Title: Macaca fascicularis UCHL3, Ubiquitin carboxyl-terminal hydrolase [A0A2K5U0K6]

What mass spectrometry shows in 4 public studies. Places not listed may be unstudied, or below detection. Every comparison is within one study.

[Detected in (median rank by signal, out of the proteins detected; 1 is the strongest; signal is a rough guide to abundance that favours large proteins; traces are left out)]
- sperm — no. 430 of 1500 (1 study)
- cerebral cortex — no. 2100 of 5300 (1 study)
- liver — no. 2100 of 4300 (1 study)
- spinal cord — no. 2400 of 5200 (1 study)

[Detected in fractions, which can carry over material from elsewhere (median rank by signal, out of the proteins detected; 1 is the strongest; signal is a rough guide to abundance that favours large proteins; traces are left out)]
- cerebral cortex, synaptosomes — no. 1800 of 7900 (1 study)